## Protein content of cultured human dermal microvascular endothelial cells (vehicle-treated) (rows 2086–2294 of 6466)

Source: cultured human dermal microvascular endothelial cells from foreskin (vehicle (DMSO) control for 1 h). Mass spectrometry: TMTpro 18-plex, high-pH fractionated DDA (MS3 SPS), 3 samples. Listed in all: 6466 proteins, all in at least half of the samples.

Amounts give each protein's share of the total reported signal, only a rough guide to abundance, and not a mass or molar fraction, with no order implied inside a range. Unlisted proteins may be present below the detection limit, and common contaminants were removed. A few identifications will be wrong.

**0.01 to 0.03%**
gene,accession
AACS,Q86V21
AASDHPPT,Q9NRN7
AASS,Q9UDR5
ABCB7,O75027
ABHD10,Q9NUJ1
ADRM1,Q16186
AGPAT3,Q9NRZ7
AIMP2,Q13155
ALCAM,Q13740
ALDH1B1,P30837
ALDH3A2,P51648
ANAPC5,Q9UJX4
ANKRD50,Q9ULJ7
ANTXR2,P58335
ARID1A,O14497
ARIH1,Q9Y4X5
ARPC1A,Q92747
ATAD1,Q8NBU5
ATP6V0A1,Q93050
BAG2,O95816
C1QTNF5,Q9BXJ0
CACYBP,Q9HB71
CCDC25,Q86WR0
CCDC88A,Q3V6T2
CD2BP2,O95400
CDK1,P06493
CHID1,Q9BWS9
CLN5,O75503
CNOT9,Q92600
COQ9,O75208
CPNE2,Q96FN4
CUX1,P39880
CWC27,Q6UX04
CZIB,Q9NWV4
DAG1,Q14118
DBI,P07108
DCPS,Q96C86
DDRGK1,Q96HY6
DDX10,Q13206
DDX60,Q8IY21
DENND4C,Q5VZ89
DIABLO,Q9NR28
DNMT1,P26358
DPP9,Q86TI2
DYNLRB1,Q9NP97
ECH1,Q13011
EDEM3,Q9BZQ6
EIF2B2,P49770
EIF3M,Q7L2H7
EIF4H,Q15056
ELAVL1,Q15717
ELMO2,Q96JJ3
ENAH,Q8N8S7
EPHB2,P29323
ERGIC1,Q969X5
ERLEC1,Q96DZ1
EXOSC6,Q5RKV6
FARSA,Q9Y285
FBXO22,Q8NEZ5
FHL2,Q14192
FKBP8,Q14318
FSTL1,Q12841
GCLC,P48506
GIMAP7,Q8NHV1
GIT1,Q9Y2X7
GLO1,Q04760
GPAT4,Q86UL3
GPX4,P36969
GPX8,Q8TED1
H2AX,P16104
H3-4,Q16695
HDAC7,Q8WUI4
HEATR3,Q7Z4Q2
HECTD1,Q9ULT8
HIBADH,P31937
HMBS,P08397
ISG15,P05161
ITGB4,P16144
ITPA,Q9BY32
KIF4A,O95239
KPNA6,O60684
LAMP2,P13473
LAMTOR1,Q6IAA8
LMAN2L,Q9H0V9
LOXL2,Q9Y4K0
LSG1,Q9H089
LY75,O60449
LYAR,Q9NX58
MAIP1,Q8WWC4
MAP2K6,P52564
MAPK3,P27361
MBOAT7,Q96N66
MCCC1,Q96RQ3
MECP2,P51608
MRPL20,Q9BYC9
MRPL24,Q96A35
MRPL28,Q13084
MRPL38,Q96DV4
MRPL50,Q8N5N7
MRPS23,Q9Y3D9
MRPS31,Q92665
MTCH1,Q9NZJ7
MTX1,Q13505
MVD,P53602
NBN,O60934
NNMT,P40261
NOP9,Q86U38
NPC1,O15118
NT5DC1,Q5TFE4
NUDT4,Q9NZJ9
P3H3,Q8IVL6
PAIP1,Q9H074
PAK4,O96013
PARVB,Q9HBI1
PAWR,Q96IZ0
PBDC1,Q9BVG4
PCYT1A,P49585
PDCD10,Q9BUL8
PDHB,P11177
PDHX,O00330
PEA15,Q15121
PEPD,P12955
PGAM5,Q96HS1
PGRMC2,O15173
PHLDB1,Q86UU1
PIR,O00625
PKHD1L1,Q86WI1
PLBD2,Q8NHP8
PLXNB2,O15031
PMM2,O15305
POR,P16435
PPP1CB,P62140
PPP1R13L,Q8WUF5
PPP3R1,P63098
PRKRA,O75569
PSMA2,P25787
PTRH2,Q9Y3E5
PTX3,P26022
Q6ZSR9,Q6ZSR9
RAB12,Q6IQ22
RAB35,Q15286
RAE1,P78406
RALB,P11234
RASAL3,Q86YV0
RB1,P06400
RBBP7,Q16576
RFC3,P40938
RIF1,Q5UIP0
RILPL1,Q5EBL4
RIPK1,Q13546
RPA3,P35244
RPF2,Q9H7B2
RPIA,P49247
RPL35,P42766
RPS21,P63220
RTCA,O00442
S100A11,P31949
S100A16,Q96FQ6
SAFB2,Q14151
SBNO1,A3KN83
SCLY,Q96I15
SCPEP1,Q9HB40
SEPTIN10,Q9P0V9
SF3A3,Q12874
SFSWAP,Q12872
SH3BP4,Q9P0V3
SLC16A3,O15427
SLC30A1,Q9Y6M5
SLFN5,Q08AF3
SLIRP,Q9GZT3
SMARCC1,Q92922
SMPD4,Q9NXE4
SNRPD3,P62318
SPARC,P09486
SPATS2L,Q9NUQ6
SPR,P35270
SPRYD4,Q8WW59
STAT2,P52630
STUB1,Q9UNE7
SUGP2,Q8IX01
TBCA,O75347
TBL2,Q9Y4P3
TBRG4,Q969Z0
TCEA1,P23193
TFAM,Q00059
TM9SF4,Q92544
TMEM263,Q8WUH6
TMOD2,Q9NZR1
TRAPPC8,Q9Y2L5
TRIP13,Q15645
TUBGCP3,Q96CW5
TXNL4A,P83876
U2SURP,O15042
UBE2D2,P62837
UBE3C,Q15386
UBE4B,O95155
UBFD1,O14562
UQCC1,Q9NVA1
VAMP7,P51809
VPS36,Q86VN1
WASL,O00401
WDFY1,Q8IWB7
WDHD1,O75717
WDR11,Q9BZH6
WDR43,Q15061
XAB2,Q9HCS7
ZMYM4,Q5VZL5
ZMYND8,Q9ULU4
ZNF622,Q969S3